**APZ42_030786 (VIT domain-containing protein), Daphnia magna [A0A164ND07]**

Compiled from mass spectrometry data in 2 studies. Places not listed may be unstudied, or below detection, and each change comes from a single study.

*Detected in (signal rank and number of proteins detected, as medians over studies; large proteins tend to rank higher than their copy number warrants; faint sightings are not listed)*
• gut	#1200 of 5000 (1 study)
• whole organism	#1200 of 2300 (1 study)
• whole body	#2100 of 4400 (1 study)